Title: Vitis vinifera VIT_17s0000g00580 (EF-hand domain-containing protein)

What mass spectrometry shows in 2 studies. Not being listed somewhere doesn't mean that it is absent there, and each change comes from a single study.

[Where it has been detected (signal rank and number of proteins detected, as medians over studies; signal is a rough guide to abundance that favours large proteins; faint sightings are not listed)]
- berry skin (Vitis vinifera with Vitis labrusca): #240 of 820 (1 study)
- berry skin (Vitis vinifera with Vitis berlandieri with Vitis riparia): #410 of 1000 (1 study)
- berry skin: #530 of 1000 (1 study)
- berry mesocarp: #900 of 1400 (1 study)

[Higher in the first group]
- veraison vs pre-veraison, in berry mesocarp of Niagara Rosada grapevine: 2.9-fold (n=3)
- post-veraison vs pre-veraison, in berry mesocarp of Niagara Rosada grapevine: 4.3-fold (n=3)